Vitis vinifera VITISV_009897 (4-hydroxy-4-methyl-2-oxoglutarate aldolase)

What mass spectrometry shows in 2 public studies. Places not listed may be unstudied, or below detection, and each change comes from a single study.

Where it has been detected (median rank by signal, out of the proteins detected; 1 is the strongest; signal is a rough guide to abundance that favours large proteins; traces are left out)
- leaf petiole (Vitis vinifera with Grapevine red blotch virus)	#120 of 4000 (1 study)
- leaf petiole	#160 of 3900 (1 study)
- berry skin (Vitis vinifera with Vitis berlandieri with Vitis riparia)	#98 of 1000 (1 study)
- berry skin	#150 of 1000 (1 study)
- berry skin (Vitis vinifera with Vitis labrusca)	#180 of 820 (1 study)
- leaf (Vitis vinifera with Grapevine red blotch virus)	#680 of 3000 (1 study)
- leaf	#720 of 2900 (1 study)
- young leaf (Vitis vinifera with Grapevine red blotch virus)	#950 of 2400 (1 study)
- young leaf	#990 of 2400 (1 study)